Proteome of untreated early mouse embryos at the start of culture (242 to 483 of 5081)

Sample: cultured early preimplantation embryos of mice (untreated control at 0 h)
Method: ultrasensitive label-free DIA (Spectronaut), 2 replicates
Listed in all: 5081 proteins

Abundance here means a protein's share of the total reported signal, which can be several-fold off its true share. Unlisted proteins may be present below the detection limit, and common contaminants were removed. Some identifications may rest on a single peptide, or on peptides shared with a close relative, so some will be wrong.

242. Fbxw15 – F-box/WD repeat-containing protein 15: 0.067%
243. Cfl2 – Cofilin-2: 0.066%
244. Slbp – Histone RNA hairpin-binding protein: 0.066%
245. Rpl13 – Large ribosomal subunit protein eL13: 0.066%
246. Impdh2 – Inosine-5'-monophosphate dehydrogenase 2: 0.065%
247. Pgls – 6-phosphogluconolactonase: 0.065%
248. Afg3l2 – Mitochondrial inner membrane m-AAA protease component AFG3L2: 0.064%
249. Txnrd1 – Thioredoxin reductase 1, cytoplasmic: 0.064%
250. Lonp1 – Lon protease homolog, mitochondrial: 0.064%
251. Ywhah – 14-3-3 protein eta: 0.063%
252. Rhot1 – Mitochondrial Rho GTPase 1: 0.063%
253. Pfdn2 – Prefoldin subunit 2: 0.063%
254. Ube2g1 – Ubiquitin-conjugating enzyme E2 G1: 0.063%
255. Ddost – Dolichyl-diphosphooligosaccharide--protein glycosyltransferase 48 kDa subunit: 0.063%
256. Dynll2 – Dynein light chain 2, cytoplasmic: 0.062%
257. Rac1 – Ras-related C3 botulinum toxin substrate 1: 0.061%
258. Dstn – Destrin: 0.061%
259. Rpl7 – Large ribosomal subunit protein uL30: 0.06%
260. Pabpc1 – Polyadenylate-binding protein 1: 0.06%
261. Stk38 – Serine/threonine-protein kinase 38: 0.059%
262. Arcn1 – Coatomer subunit delta: 0.059%
263. Cdc42bpa – Serine/threonine-protein kinase MRCK alpha: 0.059%
264. Eef1g – Elongation factor 1-gamma: 0.059%
265. Actg1 – Actin, cytoplasmic 2: 0.059%
266. Myh9 – Myosin-9: 0.058%
267. Ptges3 – Prostaglandin E synthase 3: 0.058%
268. Tuba4a – Tubulin alpha-4A chain: 0.058%
269. Mat2b – Methionine adenosyltransferase 2 subunit beta: 0.058%
270. Ube2m – NEDD8-conjugating enzyme Ubc12: 0.057%
271. Rack1 – Small ribosomal subunit protein RACK1: 0.056%
272. Fam210a – Protein FAM210A: 0.056%
273. Oosp1 – Oocyte-secreted protein 1: 0.056%
274. Marchf5 – E3 ubiquitin-protein ligase MARCHF5: 0.056%
275. Rpl23a – Large ribosomal subunit protein uL23: 0.056%
276. Rps3 – Small ribosomal subunit protein uS3: 0.056%
277. Psmd9 – 26S proteasome non-ATPase regulatory subunit 9: 0.055%
278. Nap1l4 – Nucleosome assembly protein 1-like 4: 0.055%
279. Hspa2 – Heat shock-related 70 kDa protein 2: 0.055%
280. Fahd2a – Oxaloacetate tautomerase Fahd2a, mitochondrial: 0.055%
281. Atp5if1 – ATPase inhibitor, mitochondrial: 0.055%
282. Rpn1 – Dolichyl-diphosphooligosaccharide--protein glycosyltransferase subunit 1: 0.054%
283. Cyb5r3 – NADH-cytochrome b5 reductase 3: 0.054%
284. Nipsnap2 – Protein NipSnap homolog 2: 0.054%
285. Rpl12 – Large ribosomal subunit protein uL11: 0.054%
286. Isyna1 – Inositol-3-phosphate synthase 1: 0.054%
287. Atp5po – ATP synthase peripheral stalk subunit OSCP, mitochondrial: 0.054%
288. Eef1b – Elongation factor 1-beta: 0.054%
289. Rpl27a – Large ribosomal subunit protein uL15: 0.054%
290. Cct7 – T-complex protein 1 subunit eta: 0.054%
291. Rpsa – Small ribosomal subunit protein uS2: 0.053%
292. Tbc1d15 – TBC1 domain family member 15: 0.053%
293. Daglb – Diacylglycerol lipase-beta: 0.053%
294. Fabp5 – Fatty acid-binding protein 5: 0.053%
295. Acp1 – Low molecular weight phosphotyrosine protein phosphatase: 0.053%
296. Akr7a2 – Aflatoxin B1 aldehyde reductase member 2: 0.052%
297. Edc4 – Enhancer of mRNA-decapping protein 4: 0.052%
298. Anxa6 – Annexin A6: 0.051%
299. Crym – Ketimine reductase mu-crystallin: 0.051%
300. Gsta1 – Glutathione S-transferase A1: 0.051%
301. Apoo – MICOS complex subunit Mic26: 0.051%
302. Atp5mf – ATP synthase F(0) complex subunit f, mitochondrial: 0.051%
303. Lrrc47 – Leucine-rich repeat-containing protein 47: 0.051%
304. Dnaja2 – DnaJ homolog subfamily A member 2: 0.051%
305. Aars1 – Alanine--tRNA ligase, cytoplasmic: 0.051%
306. Rpl4 – Large ribosomal subunit protein uL4: 0.05%
307. Carhsp1 – Calcium-regulated heat stable protein 1: 0.05%
308. Dcakd – Dephospho-CoA kinase domain-containing protein: 0.05%
309. Pcna – Proliferating cell nuclear antigen: 0.05%
310. Gbe1 – 1,4-alpha-glucan-branching enzyme: 0.05%
311. Lancl1 – Glutathione S-transferase LANCL1: 0.049%
312. Bub1b – Mitotic checkpoint serine/threonine-protein kinase BUB1 beta: 0.049%
313. Tfam – Transcription factor A, mitochondrial: 0.049%
314. Rps8 – Small ribosomal subunit protein eS8: 0.049%
315. Pc – Pyruvate carboxylase, mitochondrial: 0.048%
316. Gpi – Glucose-6-phosphate isomerase: 0.048%
317. Cops7a – COP9 signalosome complex subunit 7a: 0.048%
318. Tbca – Tubulin-specific chaperone A: 0.048%
319. Oosp3 – Oocyte-secreted protein 3: 0.048%
320. Erp29 – Endoplasmic reticulum resident protein 29: 0.048%
321. Akap12 – A-kinase anchor protein 12: 0.048%
322. Tomm34 – Mitochondrial import receptor subunit TOM34: 0.047%
323. Rab14 – Ras-related protein Rab-14: 0.047%
324. Gspt1 – Eukaryotic peptide chain release factor GTP-binding subunit ERF3A: 0.047%
325. Fh – Fumarate hydratase, mitochondrial: 0.047%
326. Cox6c – Cytochrome c oxidase subunit 6C: 0.047%
327. Fkbp2 – Peptidyl-prolyl cis-trans isomerase FKBP2: 0.047%
328. Iars1 – Isoleucine--tRNA ligase, cytoplasmic: 0.046%
329. Ppp2r1a – Serine/threonine-protein phosphatase 2A 65 kDa regulatory subunit A alpha isoform: 0.046%
330. Atp1a1 – Sodium/potassium-transporting ATPase subunit alpha-1: 0.046%
331. Ahsa1 – Activator of 90 kDa heat shock protein ATPase homolog 1: 0.046%
332. Tmprss6 – Transmembrane protease serine 6: 0.046%
333. Rpl15 – Large ribosomal subunit protein eL15: 0.046%
334. RTRAF – RNA transcription, translation and transport factor protein: 0.046%
335. Dppa3 – Developmental pluripotency-associated protein 3: 0.045%
336. Actn1 – Alpha-actinin-1: 0.045%
337. Fkbp1a – Peptidyl-prolyl cis-trans isomerase FKBP1A: 0.045%
338. Srm – Spermidine synthase: 0.045%
339. Mthfd1 – C-1-tetrahydrofolate synthase, cytoplasmic: 0.045%
340. Ube2i – SUMO-conjugating enzyme UBC9: 0.045%
341. Mif – Macrophage migration inhibitory factor: 0.045%
342. Upf1 – Regulator of nonsense transcripts 1: 0.045%
343. Cpa1 – Carboxypeptidase A1: 0.045%
344. Pgk1 – Phosphoglycerate kinase 1: 0.045%
345. Prkcsh – Glucosidase 2 subunit beta: 0.045%
346. Pcbp1 – Poly(rC)-binding protein 1: 0.045%
347. Rab3gap2 – Rab3 GTPase-activating protein non-catalytic subunit: 0.044%
348. Hadha – Trifunctional enzyme subunit alpha, mitochondrial: 0.044%
349. Pfdn1 – Prefoldin subunit 1: 0.044%
350. Mtco2 – Cytochrome c oxidase subunit 2: 0.044%
351. Park7 – Parkinson disease protein 7 homolog: 0.044%
352. Nlrp4b – NACHT, LRR and PYD domains-containing protein 4B: 0.044%
353. Vapb – Vesicle-associated membrane protein-associated protein B: 0.044%
354. Rps16 – Small ribosomal subunit protein uS9: 0.044%
355. Gps1 – COP9 signalosome complex subunit 1: 0.043%
356. Tmed10 – Transmembrane emp24 domain-containing protein 10: 0.043%
357. Arpc4 – Actin-related protein 2/3 complex subunit 4: 0.043%
358. Map4 – Microtubule-associated protein 4: 0.043%
359. Nup93 – Nuclear pore complex protein Nup93: 0.042%
360. Pacsin2 – Protein kinase C and casein kinase substrate in neurons protein 2: 0.042%
361. Rars1 – Arginine--tRNA ligase, cytoplasmic: 0.042%
362. Slc25a4 – ADP/ATP translocase 1: 0.042%
363. Rab18 – Ras-related protein Rab-18: 0.042%
364. Nsfl1c – NSFL1 cofactor p47: 0.042%
365. Atg16l1 – Autophagy-related protein 16-1: 0.042%
366. Vta1 – Vacuolar protein sorting-associated protein VTA1 homolog: 0.042%
367. Tmsb10 – Thymosin beta-10: 0.042%
368. Cpt2 – Carnitine O-palmitoyltransferase 2, mitochondrial: 0.042%
369. Parl – Presenilin-associated rhomboid-like protein, mitochondrial: 0.042%
370. Tubb4a – Tubulin beta-4A chain: 0.041%
371. Lsm6 – U6 snRNA-associated Sm-like protein LSm6: 0.041%
372. Rnf123 – E3 ubiquitin-protein ligase RNF123: 0.041%
373. Anapc4 – Anaphase-promoting complex subunit 4: 0.041%
374. Eif2s3y – Eukaryotic translation initiation factor 2 subunit 3, Y-linked: 0.041%
375. Pcbp2 – Poly(rC)-binding protein 2: 0.041%
376. Rpl3 – Large ribosomal subunit protein uL3: 0.041%
377. Rps3a – Small ribosomal subunit protein eS1: 0.041%
378. Vdac3 – Non-selective voltage-gated ion channel VDAC3: 0.041%
379. Copb2 – Coatomer subunit beta': 0.04%
380. Pycr3 – Pyrroline-5-carboxylate reductase 3: 0.04%
381. Rab1a – Ras-related protein Rab-1A: 0.04%
382. Cox5a – Cytochrome c oxidase subunit 5A, mitochondrial: 0.04%
383. Grhpr – Glyoxylate reductase/hydroxypyruvate reductase: 0.04%
384. Rfpl4a – Ret finger protein-like 4A: 0.04%
385. Idh1 – Isocitrate dehydrogenase [NADP] cytoplasmic: 0.039%
386. Fau – Ubiquitin-like FUBI-ribosomal protein eS30 fusion protein: 0.039%
387. Tsen54 – tRNA-splicing endonuclease subunit Sen54: 0.039%
388. Pdxp – Chronophin: 0.039%
389. Aldh4a1 – Delta-1-pyrroline-5-carboxylate dehydrogenase, mitochondrial: 0.039%
390. Pdha1 – Pyruvate dehydrogenase E1 component subunit alpha, somatic form, mitochondrial: 0.038%
391. Myl12b – Myosin regulatory light chain 12B: 0.038%
392. Rpl11 – Large ribosomal subunit protein uL5: 0.038%
393. Cdkn1b – Cyclin-dependent kinase inhibitor 1B: 0.038%
394. Atp6v1b2 – V-type proton ATPase subunit B, brain isoform: 0.038%
395. Ganab – Neutral alpha-glucosidase AB: 0.038%
396. Tmem14c – Transmembrane protein 14C: 0.038%
397. Aldh6a1 – Methylmalonate-semialdehyde/malonate-semialdehyde dehydrogenase [acylating], mitochondrial: 0.038%
398. Pik3ca – Phosphatidylinositol 4,5-bisphosphate 3-kinase catalytic subunit alpha isoform: 0.038%
399. Gars1 – Glycine--tRNA ligase: 0.037%
400. Tufm – Elongation factor Tu, mitochondrial: 0.037%
401. Vcl – Vinculin: 0.037%
402. Rps6 – Small ribosomal subunit protein eS6: 0.037%
403. Rpl31 – Large ribosomal subunit protein eL31: 0.037%
404. Abhd12 – Lysophosphatidylserine lipase ABHD12: 0.037%
405. Ubr4 – E3 ubiquitin-protein ligase UBR4: 0.037%
406. Chdh – Choline dehydrogenase, mitochondrial: 0.037%
407. Rtcb – RNA-splicing ligase RtcB homolog: 0.037%
408. Rps15a – Small ribosomal subunit protein uS8: 0.037%
409. Rab3gap1 – Rab3 GTPase-activating protein catalytic subunit: 0.037%
410. Eif4e1b – Eukaryotic translation initiation factor 4E type 1B: 0.037%
411. Usp9x – Ubiquitin carboxyl-terminal hydrolase 9X: 0.037%
412. Lamb1 – Laminin subunit beta-1: 0.037%
413. Dnaja1 – DnaJ homolog subfamily A member 1: 0.036%
414. Cops4 – COP9 signalosome complex subunit 4: 0.036%
415. Eif4g1 – Eukaryotic translation initiation factor 4 gamma 1: 0.036%
416. Vma22 – Vacuolar ATPase assembly protein VMA22: 0.036%
417. Nln – Neurolysin, mitochondrial: 0.036%
418. Snx12 – Sorting nexin-12: 0.036%
419. Nexn – Nexilin: 0.036%
420. Usp5 – Ubiquitin carboxyl-terminal hydrolase 5: 0.036%
421. Gdap2 – Ganglioside-induced differentiation-associated protein 2: 0.036%
422. Rpl35a – Large ribosomal subunit protein eL33: 0.036%
423. Rpl22 – Large ribosomal subunit protein eL22: 0.036%
424. Rpl26 – Large ribosomal subunit protein uL24: 0.036%
425. Pafah1b1 – Platelet-activating factor acetylhydrolase IB subunit beta: 0.036%
426. Rbbp7 – Histone-binding protein RBBP7: 0.036%
427. Rps4x – Small ribosomal subunit protein eS4: 0.036%
428. Atp5me – ATP synthase F(0) complex subunit e, mitochondrial: 0.036%
429. Kdm2b – Lysine-specific demethylase 2B: 0.036%
430. Qars1 – Glutamine--tRNA ligase: 0.035%
431. Adprh – ADP-ribosylhydrolase ARH1: 0.035%
432. Eif4enif1 – Eukaryotic translation initiation factor 4E transporter: 0.035%
433. Ddx1 – ATP-dependent RNA helicase DDX1: 0.035%
434. Aco1 – Cytoplasmic aconitate hydratase: 0.035%
435. Ap1b1 – AP-1 complex subunit beta-1: 0.035%
436. Aspscr1 – Tether containing UBX domain for GLUT4: 0.035%
437. Lyz1 – Lysozyme C-1: 0.035%
438. Tmem201 – Transmembrane protein 201: 0.035%
439. Rpl8 – Large ribosomal subunit protein uL2: 0.035%
440. Igbp1 – Immunoglobulin-binding protein 1: 0.035%
441. Lrrn4 – Leucine-rich repeat neuronal protein 4: 0.035%
442. Uqcrc1 – Cytochrome b-c1 complex subunit 1, mitochondrial: 0.035%
443. Eif2s1 – Eukaryotic translation initiation factor 2 subunit 1: 0.035%
444. Zfp69 – Zinc finger protein 69: 0.035%
445. Vdac2 – Non-selective voltage-gated ion channel VDAC2: 0.035%
446. Pdxdc1 – Pyridoxal-dependent decarboxylase domain-containing protein 1: 0.035%
447. Eea1 – Early endosome antigen 1: 0.035%
448. Pls3 – Plastin-3: 0.035%
449. Ube2k – Ubiquitin-conjugating enzyme E2 K: 0.034%
450. Rpl27 – Large ribosomal subunit protein eL27: 0.034%
451. Rpl14 – Large ribosomal subunit protein eL14: 0.034%
452. Arf3 – ADP-ribosylation factor 3: 0.034%
453. Cops2 – COP9 signalosome complex subunit 2: 0.034%
454. Rab2a – Ras-related protein Rab-2A: 0.034%
455. Sumo3 – Small ubiquitin-related modifier 3: 0.034%
456. Puf60 – Poly(U)-binding-splicing factor PUF60: 0.034%
457. Cycs – Cytochrome c, somatic: 0.034%
458. Myh11 – Myosin-11: 0.034%
459. Vps26a – Vacuolar protein sorting-associated protein 26A: 0.034%
460. Rpl13a – Large ribosomal subunit protein uL13: 0.033%
461. Vbp1 – Prefoldin subunit 3: 0.033%
462. Rpl17 – Large ribosomal subunit protein uL22: 0.033%
463. Myl6 – Myosin light polypeptide 6: 0.033%
464. Rps11 – Small ribosomal subunit protein uS17: 0.033%
465. Usp15 – Ubiquitin carboxyl-terminal hydrolase 15: 0.032%
466. Vps4a – Vacuolar protein sorting-associated protein 4A: 0.032%
467. Dnah2 – Dynein axonemal heavy chain 2: 0.032%
468. Stx17 – Syntaxin-17: 0.032%
469. Rps13 – Small ribosomal subunit protein uS15: 0.032%
470. Hars1 – Histidine--tRNA ligase, cytoplasmic: 0.032%
471. Sypl1 – Synaptophysin-like protein 1: 0.032%
472. Psmb6 – Proteasome subunit beta type-6: 0.032%
473. Lamp1 – Lysosome-associated membrane glycoprotein 1: 0.032%
474. Txnl1 – Thioredoxin-like protein 1: 0.032%
475. H3c1 – Histone H3.1: 0.032%
476. Chek1 – Serine/threonine-protein kinase Chk1: 0.032%
477. Rps23 – Small ribosomal subunit protein uS12: 0.032%
478. Rps7 – Small ribosomal subunit protein eS7: 0.032%
479. Ap1m1 – AP-1 complex subunit mu-1: 0.032%
480. Hint1 – Adenosine 5'-monophosphoramidase HINT1: 0.032%
481. Tuba1c – Tubulin alpha-1C chain: 0.032%
482. Psma4 – Proteasome subunit alpha type-4: 0.032%
483. Cops3 – COP9 signalosome complex subunit 3: 0.032%